== Nucleolar protein 56 (LOC100794470) in Glycine max ==

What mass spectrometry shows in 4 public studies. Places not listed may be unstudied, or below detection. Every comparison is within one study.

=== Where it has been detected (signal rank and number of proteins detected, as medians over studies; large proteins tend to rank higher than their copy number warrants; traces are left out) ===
* seed  #1300 of 3500 (1 study)
* tofu  #900 of 1300 (1 study)
* alternative protein food  #1900 of 4300 (1 study)
* leaf  #3700 of 7200 (1 study)